# Proteins of the mandible of mice kept at artificial 1 g aboard the International Space Station (1 to 329 of 987)

C57BL/6J mice were flown to the International Space Station and housed in the Japanese Kibo module on a centrifuge that produced artificial Earth gravity, serving as the in-flight control for mice kept in microgravity. After the mission the lower jawbone was digested with trypsin and analysed by data-independent acquisition mass spectrometry.

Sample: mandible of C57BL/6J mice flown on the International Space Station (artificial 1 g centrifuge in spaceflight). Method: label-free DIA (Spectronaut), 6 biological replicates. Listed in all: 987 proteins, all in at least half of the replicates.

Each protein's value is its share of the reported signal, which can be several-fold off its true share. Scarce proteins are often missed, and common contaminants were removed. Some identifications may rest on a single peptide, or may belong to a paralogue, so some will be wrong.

gene,protein_name,abundance (%)
Ahsg,Alpha-2-HS-glycoprotein,18
Col1a1,Collagen alpha-1(I) chain,14
Alb,Albumin,3.8
Hba,Hemoglobin subunit alpha,2.7
Col1a2,Collagen alpha-2(I) chain,2.4
Lum,Lumican,2.3
Apoa1,Apolipoprotein A-I,2
Hbb-b1,Hemoglobin subunit beta-1,1.9
Postn,Periostin,1.8
Fmod,Fibromodulin,1.4
Clec11a,C-type lectin domain family 11 member A,1.4
Gpx3,Glutathione peroxidase 3,1.1
Omd,Osteomodulin,1.1
Serpinf1,Pigment epithelium-derived factor,1
Thbs1,Thrombospondin-1,1
Bgn,Biglycan,1
Apoe,Apolipoprotein E,1
F10,Coagulation factor X,0.95
Crp,C-reactive protein,0.94
Col12a1,Collagen alpha-1(XII) chain,0.88
F2,Prothrombin,0.85
Aspn,Asporin,0.81
Hspg2,Basement membrane-specific heparan sulfate proteoglycan core protein,0.77
Dcn,Decorin,0.71
Sparc,SPARC,0.68
Tnn,Tenascin-N,0.67
Chil3,Chitinase-like protein 3,0.64
Serpina1b,Alpha-1-antitrypsin 1-2,0.6
Pcolce,Procollagen C-endopeptidase enhancer 1,0.6
Atp5f1b,"ATP synthase F(1) complex catalytic subunit beta, mitochondrial",0.58
Col11a1,Collagen alpha-1(XI) chain,0.58
Apoa4,Apolipoprotein A-IV,0.57
Col11a2,Collagen alpha-2(XI) chain,0.55
Vtn,Vitronectin,0.54
Fn1,Fibronectin,0.48
Vim,Vimentin,0.48
Atp5f1a,"ATP synthase F(1) complex subunit alpha, mitochondrial",0.48
Olfml3,Olfactomedin-like protein 3,0.46
Aebp1,Adipocyte enhancer-binding protein 1,0.44
Tf,Serotransferrin,0.41
Col2a1,Collagen alpha-1(II) chain,0.39
P4hb,Protein disulfide-isomerase,0.38
Apcs,Serum amyloid P-component,0.38
H4c1,Histone H4,0.37
Macroh2a2,Core histone macro-H2A.2,0.35
Srpx2,Sushi repeat-containing protein SRPX2,0.31
Habp2,Factor VII-activating protease,0.31
Lmna,Prelamin-A/C,0.3
Hspa5,Endoplasmic reticulum chaperone BiP,0.3
Ltf,Lactotransferrin,0.29
Ibsp,Integrin-binding sialoprotein,0.29
Mmp13,Collagenase 3,0.27
Ttr,Transthyretin,0.27
Ngp,Neutrophilic granule protein,0.26
Thbs2,Thrombospondin-2,0.25
App,Amyloid-beta precursor protein,0.25
Hsp90b1,Endoplasmin,0.25
Clec3b,Tetranectin,0.25
Eef1a1,Elongation factor 1-alpha 1,0.24
Cthrc1,Collagen triple helix repeat-containing protein 1,0.23
Anxa2,Annexin A2,0.22
Anxa5,Annexin A5,0.22
Pkm,Pyruvate kinase PKM,0.22
Serpinh1,Serpin H1,0.21
Proc,Vitamin K-dependent protein C,0.21
Ogn,Mimecan,0.21
Myh1,Myosin-1,0.2
Hspa8,Heat shock cognate 71 kDa protein,0.2
Myh4,Myosin-4,0.2
Lox,Protein-lysine 6-oxidase,0.2
C9,Complement component C9,0.2
Hnrnpa2b1,Heterogeneous nuclear ribonucleoproteins A2/B1,0.19
Mpo,Myeloperoxidase,0.19
Tubb5,Tubulin beta-5 chain,0.19
Mmp2,72 kDa type IV collagenase,0.19
Kazald1,Kazal-type serine protease inhibitor domain-containing protein 1,0.18
Serpind1,Heparin cofactor 2,0.16
Pdia3,Protein disulfide-isomerase A3,0.16
Kera,Keratocan,0.16
Gapdh,Glyceraldehyde-3-phosphate dehydrogenase,0.16
Pfn1,Profilin-1,0.15
Tpm1,Tropomyosin alpha-1 chain,0.15
F9,Coagulation factor IX,0.15
C1qb,Complement C1q subcomponent subunit B,0.15
Ckm,Creatine kinase M-type,0.15
Col5a2,Collagen alpha-2(V) chain,0.15
Igf1,Insulin-like growth factor 1,0.13
Mdh2,"Malate dehydrogenase, mitochondrial",0.13
Prelp,Prolargin,0.13
Serpinc1,Antithrombin-III,0.13
Adipoq,Adiponectin,0.13
Rpsa,Small ribosomal subunit protein uS2,0.13
Cdk1,Cyclin-dependent kinase 1,0.12
Myl6,Myosin light polypeptide 6,0.12
Cfb,Complement factor B,0.12
Pam,Peptidyl-glycine alpha-amidating monooxygenase,0.12
Prdx1,Peroxiredoxin-1,0.12
Gc,Vitamin D-binding protein,0.11
Tuba1b,Tubulin alpha-1B chain,0.11
Flna,Filamin-A,0.11
Ppia,Peptidyl-prolyl cis-trans isomerase A,0.1
Serpina3k,Serine protease inhibitor A3K,0.1
Col3a1,Collagen alpha-1(III) chain,0.1
Gsn,Gelsolin,0.1
Myl11,Myosin regulatory light chain 11,0.1
Chrna3,Neuronal acetylcholine receptor subunit alpha-3,0.099
Htra1,Serine protease HTRA1,0.098
Hsp90ab1,Heat shock protein HSP 90-beta,0.095
Rack1,Small ribosomal subunit protein RACK1,0.092
Pros1,Vitamin K-dependent protein S,0.091
Chad,Chondroadherin,0.089
Clu,Clusterin,0.089
Vdac1,Non-selective voltage-gated ion channel VDAC1,0.089
Lrrc17,Leucine-rich repeat-containing protein 17,0.089
Col6a1,Collagen alpha-1(VI) chain,0.086
Ighg2b,Immunoglobulin heavy constant gamma 2B,0.085
Col15a1,Collagen alpha-1(XV) chain,0.084
Myl1,"Myosin light chain 1/3, skeletal muscle isoform",0.083
Anxa1,Annexin A1,0.083
Sparcl1,SPARC-like protein 1,0.081
Lyz2,Lysozyme C-2,0.081
Nme2,Nucleoside diphosphate kinase B,0.079
Prdx5,"Peroxiredoxin-5, mitochondrial",0.078
Serpina1d,Alpha-1-antitrypsin 1-4,0.077
Sfrp2,Secreted frizzled-related protein 2,0.077
Aldoa,Fructose-bisphosphate aldolase A,0.075
Pgk1,Phosphoglycerate kinase 1,0.074
Tnc,Tenascin,0.072
Ppib,Peptidyl-prolyl cis-trans isomerase B,0.072
Cfl2,Cofilin-2,0.071
Hspe1,"10 kDa heat shock protein, mitochondrial",0.07
Prdx6,Peroxiredoxin-6,0.069
Nucb1,Nucleobindin-1,0.067
Lgals1,Galectin-1,0.067
Ncl,Nucleolin,0.067
Col5a1,Collagen alpha-1(V) chain,0.065
Dpysl3,Dihydropyrimidinase-related protein 3,0.065
Tgfb1,Transforming growth factor beta-1 proprotein,0.065
Rdx,Radixin,0.063
Tpi1,Triosephosphate isomerase,0.063
Prdx2,Peroxiredoxin-2,0.063
Srpx,Sushi-repeat-containing protein SRPX,0.062
Mup3,Major urinary protein 3,0.06
Eef2,Elongation factor 2,0.06
C3,Complement C3,0.06
Vcl,Vinculin,0.059
Igf2,Insulin-like growth factor 2,0.057
Calr,Calreticulin,0.057
Hbb-b2,Hemoglobin subunit beta-2,0.056
Acp5,Tartrate-resistant acid phosphatase type 5,0.056
Dpysl2,Dihydropyrimidinase-related protein 2,0.052
Gnb2,Guanine nucleotide-binding protein G(I)/G(S)/G(T) subunit beta-2,0.051
Rplp2,Large ribosomal subunit protein P2,0.051
Anxa6,Annexin A6,0.051
Aldh2,"Aldehyde dehydrogenase, mitochondrial",0.051
Dspp,Dentin sialophosphoprotein,0.051
Tpm4,Tropomyosin alpha-4 chain,0.05
Rcn3,Reticulocalbin-3,0.05
Cfl1,Cofilin-1,0.05
Hspd1,"60 kDa heat shock protein, mitochondrial",0.05
Gpx1,Glutathione peroxidase 1,0.048
Dnajc3,DnaJ homolog subfamily C member 3,0.048
Anxa3,Annexin A3,0.047
Mmp9,Matrix metalloproteinase-9,0.047
Nid1,Nidogen-1,0.046
Apoh,Beta-2-glycoprotein 1,0.046
Hspa9,"Stress-70 protein, mitochondrial",0.046
Plg,Plasminogen,0.045
Kng1,Kininogen-1,0.045
Itih1,Inter-alpha-trypsin inhibitor heavy chain H1,0.044
Glud1,"Glutamate dehydrogenase 1, mitochondrial",0.043
Phex,Phosphate-regulating neutral endopeptidase PHEX,0.042
Lmnb1,Lamin-B1,0.042
Grn,Progranulin,0.042
Hnrnpa3,Heterogeneous nuclear ribonucleoprotein A3,0.042
Hpx,Hemopexin,0.041
Ctsd,Cathepsin D,0.041
Mgp,Matrix Gla protein,0.041
Col6a2,Collagen alpha-2(VI) chain,0.04
Pabpc1,Polyadenylate-binding protein 1,0.04
Ak1,Adenylate kinase isoenzyme 1,0.04
Elane,Neutrophil elastase,0.04
Aco2,"Aconitate hydratase, mitochondrial",0.04
Ran,GTP-binding nuclear protein Ran,0.04
Ywhab,14-3-3 protein beta/alpha,0.039
Ftl1,Ferritin light chain 1,0.039
Prg2,Bone marrow proteoglycan,0.038
Mmp14,Matrix metalloproteinase-14,0.038
Actn1,Alpha-actinin-1,0.037
Vcp,Transitional endoplasmic reticulum ATPase,0.037
Uqcrc1,"Cytochrome b-c1 complex subunit 1, mitochondrial",0.036
Ldha,L-lactate dehydrogenase A chain,0.036
Loxl2,Lysyl oxidase homolog 2,0.035
Fga,Fibrinogen alpha chain,0.035
Myl12b,Myosin regulatory light chain 12B,0.035
Sod1,Superoxide dismutase [Cu-Zn],0.035
Spon1,Spondin-1,0.034
Gpc1,Glypican-1,0.034
Eno1,Alpha-enolase,0.034
Calu,Calumenin,0.034
Msn,Moesin,0.034
Itih4,"Inter alpha-trypsin inhibitor, heavy chain 4",0.034
Anxa4,Annexin A4,0.033
Tagln2,Transgelin-2,0.033
Got2,"Aspartate aminotransferase, mitochondrial",0.033
Atp5po,"ATP synthase peripheral stalk subunit OSCP, mitochondrial",0.033
Pglyrp1,Peptidoglycan recognition protein 1,0.033
Itih2,Inter-alpha-trypsin inhibitor heavy chain H2,0.033
Cfh,Complement factor H,0.033
Arpc2,Actin-related protein 2/3 complex subunit 2,0.032
Wdr1,WD repeat-containing protein 1,0.032
Rps3,Small ribosomal subunit protein uS3,0.032
Lamp2,Lysosome-associated membrane glycoprotein 2,0.032
Coro1a,Coronin-1A,0.031
Tgm2,Protein-glutamine gamma-glutamyltransferase 2,0.031
Spp2,Secreted phosphoprotein 24,0.031
Hadhb,"Trifunctional enzyme subunit beta, mitochondrial",0.031
Chga,Chromogranin-A,0.031
Phb1,Prohibitin 1,0.031
Bmp1,Bone morphogenetic protein 1,0.03
Proz,Vitamin K-dependent protein Z,0.03
Rap1a,Ras-related protein Rap-1A,0.03
Fgb,Fibrinogen beta chain,0.03
Mdh1,"Malate dehydrogenase, cytoplasmic",0.03
Camp,Cathelicidin antimicrobial peptide,0.029
Arhgdia,Rho GDP-dissociation inhibitor 1,0.029
Hrg,Histidine-rich glycoprotein,0.029
Tkt,Transketolase,0.029
Capza1,F-actin-capping protein subunit alpha-1,0.028
Pdhb,"Pyruvate dehydrogenase E1 component subunit beta, mitochondrial",0.028
Ces1c,Carboxylesterase 1C,0.028
Crtap,Cartilage-associated protein,0.028
Hp,Haptoglobin,0.027
Rpl11,Large ribosomal subunit protein uL5,0.027
Pdia6,Protein disulfide-isomerase A6,0.027
Psap,Prosaposin,0.026
Idh3a,"Isocitrate dehydrogenase [NAD] subunit alpha, mitochondrial",0.026
Cd248,Endosialin,0.026
Ywhaz,14-3-3 protein zeta/delta,0.026
Pvalb,Parvalbumin alpha,0.026
Lcp1,Plastin-2,0.026
Igfbp5,Insulin-like growth factor-binding protein 5,0.026
Uqcrc2,"Cytochrome b-c1 complex subunit 2, mitochondrial",0.025
Serpine2,Glia-derived nexin,0.025
Ca1,Carbonic anhydrase 1,0.025
Ctsb,Cathepsin B,0.025
Lmnb2,Lamin-B2,0.025
Rnase4,Ribonuclease 4,0.025
Podn,Podocan,0.024
Capzb,F-actin-capping protein subunit beta,0.024
Cap1,Adenylyl cyclase-associated protein 1,0.024
Blvrb,Flavin reductase (NADPH),0.024
Eif4a1,Eukaryotic initiation factor 4A-I,0.024
P3h4,Endoplasmic reticulum protein SC65,0.024
Sdf4,45 kDa calcium-binding protein,0.024
Ganab,Neutral alpha-glucosidase AB,0.023
Rps12,Small ribosomal subunit protein eS12,0.023
Txnl1,Thioredoxin-like protein 1,0.023
Mfge8,Lactadherin,0.023
Decr1,"2,4-dienoyl-CoA reductase [(3E)-enoyl-CoA-producing], mitochondrial",0.023
Sptan1,"Spectrin alpha chain, non-erythrocytic 1",0.023
Fgg,Fibrinogen gamma chain,0.023
C1qc,Complement C1q subcomponent subunit C,0.023
Snrpd3,Small nuclear ribonucleoprotein Sm D3,0.023
Rps15a,Small ribosomal subunit protein uS8,0.023
Eef1d,Elongation factor 1-delta,0.023
Cct8,T-complex protein 1 subunit theta,0.022
Lgals3,Galectin-3,0.022
Rpl12,Large ribosomal subunit protein uL11,0.022
Etfa,"Electron transfer flavoprotein subunit alpha, mitochondrial",0.022
Ambp,Protein AMBP,0.022
S100a9,Protein S100-A9,0.022
Eif2ak3,Eukaryotic translation initiation factor 2-alpha kinase 3,0.022
Slc25a5,ADP/ATP translocase 2,0.022
Ighm,Immunoglobulin heavy constant mu,0.021
Acat1,"Acetyl-CoA acetyltransferase, mitochondrial",0.021
Idh1,Isocitrate dehydrogenase [NADP] cytoplasmic,0.021
Vdac2,Non-selective voltage-gated ion channel VDAC2,0.021
Cox5a,"Cytochrome c oxidase subunit 5A, mitochondrial",0.021
Pebp1,Phosphatidylethanolamine-binding protein 1,0.021
Tgfb2,Transforming growth factor beta-2 proprotein,0.02
Ppp1r7,Protein phosphatase 1 regulatory subunit 7,0.02
Ctsg,Cathepsin G,0.02
Dlst,"Dihydrolipoyllysine-residue succinyltransferase component of 2-oxoglutarate dehydrogenase complex, mitochondrial",0.02
Ddx17,Probable ATP-dependent RNA helicase DDX17,0.019
Erp44,Endoplasmic reticulum resident protein 44,0.019
Nbl1,Neuroblastoma suppressor of tumorigenicity 1,0.019
Anxa11,Annexin A11,0.019
Arpc1b,Actin-related protein 2/3 complex subunit 1B,0.019
Gdi2,Rab GDP dissociation inhibitor beta,0.019
Tcp1,T-complex protein 1 subunit alpha,0.018
Taldo1,Transaldolase,0.018
Ccl8,C-C motif chemokine 8,0.018
Syncrip,Heterogeneous nuclear ribonucleoprotein Q,0.018
Hadha,"Trifunctional enzyme subunit alpha, mitochondrial",0.018
Cndp2,Cytosolic non-specific dipeptidase,0.018
Dstn,Destrin,0.018
Etfb,Electron transfer flavoprotein subunit beta,0.018
Hnrnpc,Heterogeneous nuclear ribonucleoproteins C1/C2,0.017
Ddx5,Probable ATP-dependent RNA helicase DDX5,0.017
Epdr1,Mammalian ependymin-related protein 1,0.017
Ckap4,Cytoskeleton-associated protein 4,0.017
Rac2,Ras-related C3 botulinum toxin substrate 2,0.016
Fabp3,"Fatty acid-binding protein, heart",0.016
Atp5pd,"ATP synthase peripheral stalk subunit d, mitochondrial",0.016
Cnpy2,Protein canopy homolog 2,0.016
Dkk3,Dickkopf-related protein 3,0.016
Actn2,Alpha-actinin-2,0.016
Rbbp7,Histone-binding protein RBBP7,0.016
Tln1,Talin-1,0.016
Park7,Parkinson disease protein 7 homolog,0.016
Igfbp1,Insulin-like growth factor-binding protein 1,0.016
Efhd2,EF-hand domain-containing protein D2,0.016
C1qa,Complement C1q subcomponent subunit A,0.015
Oat,"Ornithine aminotransferase, mitochondrial",0.015
Ndufv2,"NADH dehydrogenase [ubiquinone] flavoprotein 2, mitochondrial",0.015
Dld,"Dihydrolipoyl dehydrogenase, mitochondrial",0.015
Eno3,Beta-enolase,0.015
Snd1,Staphylococcal nuclease domain-containing protein 1,0.015
Npc2,NPC intracellular cholesterol transporter 2,0.015
Fkbp7,Peptidyl-prolyl cis-trans isomerase FKBP7,0.015
Timp2,Metalloproteinase inhibitor 2,0.015
Psma6,Proteasome subunit alpha type-6,0.014
C1qtnf5,Complement C1q tumor necrosis factor-related protein 5,0.014
Pdha1,"Pyruvate dehydrogenase E1 component subunit alpha, somatic form, mitochondrial",0.014
Slc12a7,Solute carrier family 12 member 7,0.014
Hnrnpa1,Heterogeneous nuclear ribonucleoprotein A1,0.014
Mif,Macrophage migration inhibitory factor,0.014
Pcbp1,Poly(rC)-binding protein 1,0.014

Type I collagen, periostin and mineral-associated proteoglycans (lumican, fibromodulin, osteomodulin, asporin) rank high, along with abundant serum proteins such as fetuin-A and albumin. Haemoglobin indicates blood, and type II collagen points to some cartilage in the sample.